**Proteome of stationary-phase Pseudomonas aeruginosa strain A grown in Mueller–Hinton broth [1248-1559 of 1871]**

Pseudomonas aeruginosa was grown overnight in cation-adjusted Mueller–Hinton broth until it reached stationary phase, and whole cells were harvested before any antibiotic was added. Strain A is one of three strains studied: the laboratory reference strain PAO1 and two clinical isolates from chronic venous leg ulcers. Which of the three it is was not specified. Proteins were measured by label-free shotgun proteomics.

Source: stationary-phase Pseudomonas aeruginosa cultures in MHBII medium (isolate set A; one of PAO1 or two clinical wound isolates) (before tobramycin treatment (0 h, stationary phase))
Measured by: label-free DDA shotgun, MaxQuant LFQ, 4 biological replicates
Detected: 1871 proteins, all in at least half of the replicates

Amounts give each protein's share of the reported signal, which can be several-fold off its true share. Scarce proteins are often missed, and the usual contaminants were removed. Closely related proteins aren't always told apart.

1248. hemH Ferrochelatase — 32 ppm
1249. plsB Glycerol-3-phosphate acyltransferase — 31 ppm
1250. PA1408 Uncharacterized protein — 31 ppm
1251. hemC Porphobilinogen deaminase — 31 ppm
1252. PA1140 Cupin type-2 domain-containing protein — 31 ppm
1253. dapE Succinyl-diaminopimelate desuccinylase — 31 ppm
1254. PA0157 Probable Resistance-Nodulation-Cell Division (RND) efflux membrane fusion protein — 31 ppm
1255. purK N5-carboxyaminoimidazole ribonucleotide synthase — 31 ppm
1256. nmoA Nitronate monooxygenase — 31 ppm
1257. pqsD Anthraniloyl-CoA anthraniloyltransferase — 31 ppm
1258. erpA Iron-sulfur cluster insertion protein ErpA — 30 ppm
1259. nuoA2 NADH-quinone oxidoreductase subunit A 2 — 30 ppm
1260. dgt2 Deoxyguanosinetriphosphate triphosphohydrolase-like protein — 30 ppm
1261. PA1342 L-glutamate/L-aspartate-binding protein — 30 ppm
1262. pqsE 2-aminobenzoylacetyl-CoA thioesterase — 30 ppm
1263. PA5291 Probable choline transporter — 30 ppm
1264. PA4787 Probable transcriptional regulator — 30 ppm
1265. PA2613 Replication-associated recombination protein A — 30 ppm
1266. PA3128 Probable short-chain dehydrogenase — 30 ppm
1267. PA0848 Probable alkyl hydroperoxide reductase — 30 ppm
1268. PA2770 Uncharacterized isomerase PA2770 — 30 ppm
1269. PA2072 Bifunctional diguanylate cyclase/phosphodiesterase — 30 ppm
1270. ftsX Cell division protein FtsX — 29 ppm
1271. PA4963 ABC-type transport auxiliary lipoprotein component domain-containing protein — 29 ppm
1272. ligA DNA ligase — 29 ppm
1273. dnaB Replicative DNA helicase — 29 ppm
1274. xenB Xenobiotic reductase — 29 ppm
1275. PA3026 FAD-binding PCMH-type domain-containing protein — 29 ppm
1276. braC Leucine-, isoleucine-, valine-, threonine-, and alanine-binding protein — 29 ppm
1277. folD Bifunctional protein FolD — 29 ppm
1278. hisF2 Putative imidazole glycerol phosphate synthase subunit hisF2 — 29 ppm
1279. PA0345 DUF2868 domain-containing protein — 29 ppm
1280. rpiA Ribose-5-phosphate isomerase A — 29 ppm
1281. gshA Glutamate--cysteine ligase — 29 ppm
1282. PA0955 Lipoprotein — 29 ppm
1283. PA2828 Probable aminotransferase — 29 ppm
1284. rmf Ribosome modulation factor — 28 ppm
1285. iscR HTH-type transcriptional regulator IscR — 28 ppm
1286. mexH Probable Resistance-Nodulation-Cell Division (RND) efflux membrane fusion protein — 28 ppm
1287. PA2877 Probable transcriptional regulator — 28 ppm
1288. argE Acetylornithine deacetylase — 28 ppm
1289. pilC Type IV pilus assembly protein PilC — 28 ppm
1290. ratA Ribosome association toxin RatA — 28 ppm
1291. nuoE NADH-quinone oxidoreductase subunit E — 28 ppm
1292. PA2732 Helicase ATP-binding domain-containing protein — 28 ppm
1293. PA3329 Phthiocerol/phthiodiolone dimycocerosyl transferase — 28 ppm
1294. PA3427 Probable short-chain dehydrogenase — 28 ppm
1295. sspA Stringent starvation protein A — 28 ppm
1296. PA5152 Probable ATP-binding component of ABC transporter — 28 ppm
1297. gltB Glutamate synthase large chain — 27 ppm
1298. rimP Ribosome maturation factor RimP — 27 ppm
1299. PA4778 Uncharacterized HTH-type transcriptional regulator PA4778 — 27 ppm
1300. PA4476 YhdP central domain-containing protein — 27 ppm
1301. hprA Glycerate dehydrogenase — 27 ppm
1302. prmB Ribosomal protein uL3 glutamine methyltransferase — 27 ppm
1303. PA4645 Probable purine/pyrimidine phosphoribosyl transferase — 27 ppm
1304. soj Chromosome partitioning protein Soj — 27 ppm
1305. ribD Riboflavin biosynthesis protein RibD — 26 ppm
1306. PA3271 Probable two-component sensor — 26 ppm
1307. PA4925 Small-conductance mechanosensitive channel — 26 ppm
1308. PA2957 Probable transcriptional regulator — 26 ppm
1309. PA3019 Probable ATP-binding component of ABC transporter — 26 ppm
1310. rpmE2 Large ribosomal subunit protein bL31B — 26 ppm
1311. mtnB Methylthioribulose-1-phosphate dehydratase — 26 ppm
1312. PA1470 Probable short-chain dehydrogenase — 26 ppm
1313. pchA Salicylate biosynthesis isochorismate synthase — 26 ppm
1314. PA3978 Sel1 repeat family protein — 26 ppm
1315. PA2820 Uncharacterized protein — 26 ppm
1316. treA Periplasmic trehalase — 25 ppm
1317. corA Magnesium/cobalt transport protein — 25 ppm
1318. PA1551 Probable ferredoxin — 25 ppm
1319. PA4456 Probable ATP-binding component of ABC transporter — 25 ppm
1320. PA3895 Probable transcriptional regulator — 25 ppm
1321. PA5196 Retropepsin-like aspartic endopeptidase domain-containing protein — 25 ppm
1322. rimK Probable alpha-L-glutamate ligase — 25 ppm
1323. thiC Phosphomethylpyrimidine synthase — 25 ppm
1324. PA4558 Peptidyl-prolyl cis-trans isomerase — 25 ppm
1325. chpC Probable chemotaxis protein — 25 ppm
1326. PA1035 Water stress and hypersensitive response domain-containing protein — 25 ppm
1327. purT Formate-dependent phosphoribosylglycinamide formyltransferase — 25 ppm
1328. PA5371 HotDog ACOT-type domain-containing protein — 25 ppm
1329. PA4360 Chromosome segregation ATPase — 25 ppm
1330. PA4388 Uncharacterized protein — 25 ppm
1331. PA5307 Uncharacterized protein — 24 ppm
1332. pcaR Transcriptional regulator PcaR — 24 ppm
1333. PA3426 Probable enoyl CoA-hydratase/isomerase — 24 ppm
1334. PA4998 Toluene tolerance protein — 24 ppm
1335. PA0601 Probable two-component response regulator — 24 ppm
1336. PA0756 Probable two-component response regulator — 24 ppm
1337. pslA PslA — 24 ppm
1338. PA1995 MmcQ/YjbR family DNA-binding protein — 24 ppm
1339. PA4564 CreA protein — 24 ppm
1340. PA3828 Lipopolysaccharide export system permease protein LptF — 24 ppm
1341. tonB Protein TonB — 24 ppm
1342. pvdQ Acyl-homoserine lactone acylase PvdQ — 24 ppm
1343. PA2918 Probable short-chain dehydrogenase — 24 ppm
1344. PA2417 Probable transcriptional regulator — 24 ppm
1345. PA3199 YrdC-like domain-containing protein — 24 ppm
1346. tolA Tol-Pal system protein TolA — 24 ppm
1347. PA2567 Cyclic di-GMP phosphodiesterase PA2567 — 24 ppm
1348. rlmJ Ribosomal RNA large subunit methyltransferase J — 24 ppm
1349. lexA LexA repressor — 24 ppm
1350. lolB Outer-membrane lipoprotein LolB — 23 ppm
1351. PA3730 DUF1449 family protein — 23 ppm
1352. hisF1 Imidazole glycerol phosphate synthase subunit hisF1 — 23 ppm
1353. PA3682 Isocitrate lyase/phosphoenolpyruvate mutase family protein — 23 ppm
1354. PA3958 Endonuclease/exonuclease/phosphatase domain-containing protein — 23 ppm
1355. PA4068 Probable epimerase — 23 ppm
1356. fklB Peptidyl-prolyl cis-trans isomerase — 23 ppm
1357. PA2630 JmjC domain-containing protein — 23 ppm
1358. kdpC Potassium-transporting ATPase KdpC subunit — 23 ppm
1359. PA3070 MoxR family ATPase — 23 ppm
1360. gacS Histidine kinase — 23 ppm
1361. PA5231 Probable ATP-binding/permease fusion ABC transporter — 23 ppm
1362. tsaC Threonylcarbamoyl-AMP synthase — 22 ppm
1363. coaE Dephospho-CoA kinase — 22 ppm
1364. PA4399 Corrinoid adenosyltransferase — 22 ppm
1365. PA1941 Cytochrome c domain-containing protein — 22 ppm
1366. apt Adenine phosphoribosyltransferase — 22 ppm
1367. PA4219 Uncharacterized protein PA4219 — 22 ppm
1368. PA3983 Magnesium and cobalt efflux protein CorC — 22 ppm
1369. cysG Siroheme synthase — 22 ppm
1370. flgE Flagellar hook protein FlgE — 22 ppm
1371. PA4717 Neutral zinc metallopeptidase — 22 ppm
1372. PA3047 Probable D-alanyl-D-alanine carboxypeptidase — 22 ppm
1373. PA1307 Glutamine amidotransferase type-2 domain-containing protein — 22 ppm
1374. ureC Urease subunit alpha — 22 ppm
1375. PA1760 Probable transcriptional regulator — 21 ppm
1376. PA1283 Probable transcriptional regulator — 21 ppm
1377. PA3419 UPF0162 protein PA3419 — 21 ppm
1378. PA4129 DUF934 domain-containing protein — 21 ppm
1379. fdxA Ferredoxin 1 — 21 ppm
1380. hemA Glutamyl-tRNA reductase — 21 ppm
1381. PA1234 Thioredoxin family protein — 21 ppm
1382. PA2813 Probable glutathione S-transferase — 21 ppm
1383. PA3402 Multidrug resistance protein MdtA-like barrel-sandwich hybrid domain-containing protein — 21 ppm
1384. PA0919 Bacterial virulence domain-containing protein — 21 ppm
1385. PA0704 Probable amidase — 21 ppm
1386. PA2871 Acyl-CoA thioesterase II — 21 ppm
1387. recG ATP-dependent DNA helicase RecG — 21 ppm
1388. PA2406 Periplasmic protein — 21 ppm
1389. ahpF Alkyl hydroperoxide reductase subunit F — 21 ppm
1390. PA2066 DUF218 domain-containing protein — 21 ppm
1391. PA1890 Probable glutathione S-transferase — 21 ppm
1392. PA0876 Probable transcriptional regulator — 21 ppm
1393. ureA Urease subunit gamma — 21 ppm
1394. cysM Cysteine synthase B — 21 ppm
1395. PA2831 Peptidase M14 domain-containing protein — 21 ppm
1396. PA2410 Metal ABC transporter substrate-binding protein — 21 ppm
1397. sbcB Exodeoxyribonuclease I — 21 ppm
1398. PA2959 Uncharacterized protein — 21 ppm
1399. PA5269 Uncharacterized protein — 21 ppm
1400. PA0178 Probable two-component sensor — 21 ppm
1401. PA5186 Probable iron-containing alcohol dehydrogenase — 20 ppm
1402. nuoL NADH-quinone oxidoreductase subunit L — 20 ppm
1403. hemE Uroporphyrinogen decarboxylase — 20 ppm
1404. trmJ tRNA (cytidine/uridine-2-O-)-methyltransferase TrmJ — 20 ppm
1405. hslO 33 kDa chaperonin — 20 ppm
1406. kynA Tryptophan 2,3-dioxygenase — 20 ppm
1407. PA4487 DUF2135 domain-containing protein — 20 ppm
1408. kdpD Two-component sensor KdpD — 20 ppm
1409. PA3992 Lytic murein transglycosylase — 20 ppm
1410. PA4401 Probable glutathione S-transferase — 20 ppm
1411. PA5115 Methyltransferase domain-containing protein — 19 ppm
1412. ccmE Cytochrome c-type biogenesis protein CcmE — 19 ppm
1413. bauC Malonate-semialdehyde dehydrogenase — 19 ppm
1414. PA2843 Phospho-2-dehydro-3-deoxyheptonate aldolase — 19 ppm
1415. leuD 3-isopropylmalate dehydratase small subunit — 19 ppm
1416. selU tRNA 2-selenouridine synthase — 19 ppm
1417. PA1852 DUF3509 domain-containing protein — 19 ppm
1418. PA5484 Probable two-component sensor — 19 ppm
1419. PA0370 Ribosomal RNA small subunit methyltransferase D — 19 ppm
1420. wbpJ Probable glycosyl transferase WbpJ — 18 ppm
1421. PA0563 DUF805 domain-containing protein — 18 ppm
1422. PA5233 Flagellar protein FliL — 18 ppm
1423. PA3483 DUF4349 domain-containing protein — 18 ppm
1424. hisH1 Imidazole glycerol phosphate synthase subunit HisH 1 — 18 ppm
1425. PA0758 HDOD domain-containing protein — 18 ppm
1426. PA4631 NAD-dependent epimerase/dehydratase domain-containing protein — 18 ppm
1427. PA5305 DUF1318 domain-containing protein — 18 ppm
1428. PA2031 YjiS-like domain-containing protein — 18 ppm
1429. PA5201 S1 motif domain-containing protein — 18 ppm
1430. PA1817 SnoaL-like domain-containing protein — 18 ppm
1431. PA1323 DUF883 domain-containing protein — 18 ppm
1432. mutM Formamidopyrimidine-DNA glycosylase — 18 ppm
1433. PA5113 DUF3999 domain-containing protein — 18 ppm
1434. ampDh2 N-acetylmuramoyl-L-alanine amidase — 18 ppm
1435. pilE Type IV pilus non-core minor pilin PilE — 18 ppm
1436. PA0941 Thioredoxin-like fold domain-containing protein — 18 ppm
1437. surE 5'-nucleotidase SurE — 18 ppm
1438. rluC Ribosomal large subunit pseudouridine synthase C — 18 ppm
1439. gltD Glutamate synthase small chain — 18 ppm
1440. PA0832 Metallo-beta-lactamase domain-containing protein — 18 ppm
1441. PA1530 Uncharacterized protein — 18 ppm
1442. PA3340 FimV N-terminal domain-containing protein — 18 ppm
1443. PA3202 YCII-related domain-containing protein — 18 ppm
1444. np20 Transcriptional regulator np20 — 18 ppm
1445. PA2699 Amidohydrolase 3 domain-containing protein — 18 ppm
1446. mexT Transcriptional regulator MexT — 18 ppm
1447. mucA Sigma factor AlgU negative regulatory protein — 17 ppm
1448. moaC Cyclic pyranopterin monophosphate synthase — 17 ppm
1449. PA1206 DUF1857 family protein — 17 ppm
1450. PA2222 DUF3218 domain-containing protein — 17 ppm
1451. PA2651 AI-2E family transporter — 17 ppm
1452. PA3170 Amidohydrolase-related domain-containing protein — 17 ppm
1453. ftsK DNA translocase FtsK — 17 ppm
1454. pchR Regulatory protein PchR — 17 ppm
1455. PA3797 Omega-amidase YafV — 17 ppm
1456. flgM Negative regulator of flagellin synthesis — 17 ppm
1457. phzM Phenazine-1-carboxylate N-methyltransferase — 17 ppm
1458. hflD High frequency lysogenization protein HflD homolog — 17 ppm
1459. PA2404 Thiamine pyrophosphate-binding protein — 17 ppm
1460. pilY1 Type IV pilus biogenesis factor PilY1 — 17 ppm
1461. PA4390 Peptide chain release factor RF-3 — 17 ppm
1462. PA3538 Probable ATP-binding component of ABC transporter — 17 ppm
1463. PA3668 Fe-S metabolism associated domain-containing protein — 17 ppm
1464. PA0394 Pyridoxal phosphate homeostasis protein — 17 ppm
1465. PA4062 Uncharacterized protein — 17 ppm
1466. PA2858 ABC3 transporter permease C-terminal domain-containing protein — 17 ppm
1467. PA0111 Transmembrane protein — 17 ppm
1468. PA2942 Probable magnesium chelatase — 17 ppm
1469. PA4991 Probable FAD-dependent oxidoreductase PA4991 — 16 ppm
1470. PA0541 Cytochrome c — 16 ppm
1471. mnmA tRNA-specific 2-thiouridylase MnmA — 16 ppm
1472. thyA Thymidylate synthase — 16 ppm
1473. PA2176 NAD-dependent epimerase — 16 ppm
1474. rbfA Ribosome-binding factor A — 16 ppm
1475. cyaY Iron-sulfur cluster assembly protein CyaY — 16 ppm
1476. PA1558 KANL3/Tex30 alpha/beta hydrolase-like domain-containing protein — 16 ppm
1477. PA4349 Acyl-CoA dehydrogenase — 16 ppm
1478. PA5473 PhoU domain-containing protein — 16 ppm
1479. ambD AmbD — 16 ppm
1480. PA1521 Guanine deaminase — 16 ppm
1481. coq7 3-demethoxyubiquinol 3-hydroxylase — 15 ppm
1482. PA5198 Murein tetrapeptide carboxypeptidase — 15 ppm
1483. atuD Putative citronellyl-CoA dehydrogenase involved in catabolism of citronellol — 15 ppm
1484. PA4657 Renalase — 15 ppm
1485. PA0540 MAPEG family protein — 15 ppm
1486. PA0564 Probable transcriptional regulator — 15 ppm
1487. fgtA Flagellar glycosyl transferase, FgtA — 15 ppm
1488. PA1807 Probable ATP-binding component of ABC transporter — 15 ppm
1489. PA1617 Probable AMP-binding enzyme — 15 ppm
1490. tssM1 Type VI secretion system component TssM1 — 15 ppm
1491. hemF Oxygen-dependent coproporphyrinogen-III oxidase — 15 ppm
1492. PA2111 Carboxyltransferase domain-containing protein — 15 ppm
1493. folP Dihydropteroate synthase — 15 ppm
1494. PA0419 Ribosomal RNA small subunit methyltransferase E — 15 ppm
1495. azu Azurin — 15 ppm
1496. PA2958 Aminotransferase class V domain-containing protein — 15 ppm
1497. dut Deoxyuridine 5'-triphosphate nucleotidohydrolase — 15 ppm
1498. sdaA L-serine dehydratase — 15 ppm
1499. PA2764 AB hydrolase-1 domain-containing protein — 15 ppm
1500. PA4615 Probable oxidoreductase — 15 ppm
1501. ubiX Flavin prenyltransferase UbiX — 15 ppm
1502. PA4500 Dipeptide-binding protein — 15 ppm
1503. PA1308 DUF2937 family protein — 14 ppm
1504. PA1433 EAL domain-containing protein — 14 ppm
1505. pilU Type IV pilus ATPase PilU — 14 ppm
1506. glpR Glycerol-3-phosphate regulon repressor — 14 ppm
1507. PA4455 Probable permease of ABC transporter — 14 ppm
1508. PA0769 DUF4845 domain-containing protein — 14 ppm
1509. wspE Probable chemotaxis sensor/effector fusion protein — 14 ppm
1510. motC MotC — 14 ppm
1511. PA0804 Probable oxidoreductase — 14 ppm
1512. tssK1 Type VI secretion system baseplate component TssK1 — 14 ppm
1513. mexR Multidrug resistance operon repressor — 14 ppm
1514. ispF 2-C-methyl-D-erythritol 2,4-cyclodiphosphate synthase — 14 ppm
1515. arcD Arginine/ornithine antiporter — 14 ppm
1516. PA0794 Probable aconitate hydratase — 14 ppm
1517. PA3127 Bleomycin resistance protein — 14 ppm
1518. PA3819 Glycine zipper 2TM domain-containing protein — 14 ppm
1519. glpK2 Glycerol kinase 2 — 14 ppm
1520. lldA L-lactate dehydrogenase — 14 ppm
1521. PA0158 Probable Resistance-Nodulation-Cell Division (RND) efflux transporter — 14 ppm
1522. purD Phosphoribosylamine--glycine ligase — 14 ppm
1523. PA3346 Probable two-component response regulator — 14 ppm
1524. thrB Homoserine kinase — 14 ppm
1525. PA4851 Zinc finger/thioredoxin putative domain-containing protein — 14 ppm
1526. PA2631 Probable acetyl transferase — 14 ppm
1527. epd D-erythrose-4-phosphate dehydrogenase — 14 ppm
1528. PA4486 Carboxymuconolactone decarboxylase-like domain-containing protein — 13 ppm
1529. nalD NalD — 13 ppm
1530. wbpH Probable glycosyltransferase WbpH — 13 ppm
1531. PA3459 Probable glutamine amidotransferase — 13 ppm
1532. PA0810 Probable haloacid dehalogenase — 13 ppm
1533. PA1829 Aminoglycoside phosphotransferase domain-containing protein — 13 ppm
1534. PA0861 EAL domain-containing protein — 13 ppm
1535. prmA Ribosomal protein L11 methyltransferase — 13 ppm
1536. amrZ Transcription factor AmrZ — 13 ppm
1537. PA1200 O-methyltransferase — 13 ppm
1538. ccmH Cytochrome c-type biogenesis protein CcmH — 13 ppm
1539. PA3694 Lipoprotein — 13 ppm
1540. speD S-adenosylmethionine decarboxylase proenzyme — 13 ppm
1541. PA1157 Probable two-component response regulator — 13 ppm
1542. PA2557 Probable AMP-binding enzyme — 13 ppm
1543. PA3659 Probable aminotransferase — 13 ppm
1544. PA2609 Glycosyl transferase family 3 N-terminal domain-containing protein — 13 ppm
1545. kynU Kynureninase — 13 ppm
1546. xcpR Type II secretion system protein E — 13 ppm
1547. PA2949 Probable lipase — 13 ppm
1548. PA2601 Probable transcriptional regulator — 13 ppm
1549. PA4032 Probable two-component response regulator — 13 ppm
1550. PA1047 Probable esterase — 12 ppm
1551. retS RetS (Regulator of Exopolysaccharide and Type III Secretion) — 12 ppm
1552. recN DNA repair protein RecN — 12 ppm
1553. PA3327 Probable non-ribosomal peptide synthetase — 12 ppm
1554. ohr Organic hydroperoxide resistance protein — 12 ppm
1555. PA4608 Cyclic diguanosine monophosphate-binding protein PA4608 — 12 ppm
1556. PA3066 Isochorismatase-like domain-containing protein — 12 ppm
1557. ruvA Holliday junction branch migration complex subunit RuvA — 12 ppm
1558. smc Chromosome partition protein Smc — 12 ppm
1559. PA3301 Serine aminopeptidase S33 domain-containing protein — 12 ppm